Bdkrb2 (B2 bradykinin receptor), Mus musculus

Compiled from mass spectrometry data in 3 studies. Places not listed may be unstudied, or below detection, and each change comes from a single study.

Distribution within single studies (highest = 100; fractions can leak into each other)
fractions of 4T1 cells: small extracellular vesicles 100, 2800 g pellet 22, motile vesicles 22, large extracellular vesicles 17, down to blebbisomes 8

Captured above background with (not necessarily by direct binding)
streptavidin pull-downs of APEX2-biotinylated proteins from the striatum of adult mice with Anxa1-Cre-targeted dopamine axons; Anxa1-Cre APEX2 pull-down vs Cre-negative control, Lrrk2 G2019S vehicle: quantified only in G2019S vehicle (n=3)
streptavidin pull-downs of APEX2-biotinylated proteins from the substantia nigra pars compacta of adult mice with Anxa1-Cre-targeted dopamine neurons; Anxa1-Cre APEX2 pull-down vs Cre-negative control, Lrrk2 G2019S vehicle: quantified only in G2019S vehicle (n=3)

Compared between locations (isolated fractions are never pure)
extracellular vesicles from mouse 4T1 breast cancer cells; MoVes vs small EVs: 3.9x lower (n=3)

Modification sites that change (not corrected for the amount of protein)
S376 phosphorylation (P32299): ULK1/ULK2 double knockout mouse embryonic fibroblasts; human ULK1 re-expression vs vector control, both starved in HBSS: 3.3x higher (n=5)